Title: VDAC1 – Non-selective voltage-gated ion channel VDAC1 in Chlorocebus sabaeus

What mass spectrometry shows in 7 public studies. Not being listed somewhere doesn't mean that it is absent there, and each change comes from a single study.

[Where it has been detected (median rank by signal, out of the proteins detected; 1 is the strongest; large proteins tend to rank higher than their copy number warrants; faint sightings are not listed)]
COS-7 cells	rank 490 of 7900 (1 study)
Vero E6 cells (Chlorocebus sabaeus with Severe acute respiratory syndrome coronavirus 2)	rank 320 of 2900 (6 studies, 230 to 2300)
Vero E6 cells	rank 1400 of 5100 (2 studies, 420 to 2400)